Title: Durum wheat flour albumins and globulins from field sites SEL and OLI

The same set of durum wheat (Triticum durum) varieties was grown at two field locations, SEL and OLI. Salt-soluble albumin and globulin proteins were extracted from whole-kernel flour and compared to assess how the growing environment affects the grain proteome.

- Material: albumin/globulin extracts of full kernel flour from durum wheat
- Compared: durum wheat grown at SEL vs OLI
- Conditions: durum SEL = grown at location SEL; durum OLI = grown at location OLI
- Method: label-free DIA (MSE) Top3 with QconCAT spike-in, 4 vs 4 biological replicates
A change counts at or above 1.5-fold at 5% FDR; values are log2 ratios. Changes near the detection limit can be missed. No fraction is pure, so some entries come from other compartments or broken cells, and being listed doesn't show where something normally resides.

Of 513 proteins compared, 7 were higher and 3 lower in “durum SEL” than in “durum OLI”.

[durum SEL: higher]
Uncharacterized protein (TRITD_1Av1G021620) [A0A446IL58]: +2.4, q=0.004; Cupin type-1 domain-containing protein (A0A3B5XV32): +2.1, q=0.008; SERPIN domain-containing protein (TRITD_5Bv1G209030) [A0A446UPC8]: +2.0, q=0.03; Globulin (LOC125537024) [H9XH65]: +1.1, q=0.02; Zeamatin-like protein (LOC123087337) [A0A3B6HXP8]: +0.9, q=0.01; Uncharacterized protein (TRITD_4Av1G010230) [A0A446QLY1]: +0.8, q=0.03; Glucose-1-phosphate adenylyltransferase (TRITD_7Av1G131980) [A0A446XG59]: +0.8, q=0.02.

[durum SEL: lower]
Ldh_1_C domain-containing protein (TRITD_1Bv1G217520) [A0A446KCY6]: -2.0, q=0.04; Xylanase inhibitor (xi-IIB) [Q53IQ3]: -1.5, q=0.03; PH domain-containing protein (LOC123187446) [A0A3B6ARM3]: -0.8, q=0.04.

A handful of proteins differ between the sites. Those higher at SEL include a cupin-type globulin, a serpin and a zeamatin-like protein, while a xylanase inhibitor is lower there. Durum grown at the two other locations resembles SEL, which points to OLI as the site that differs.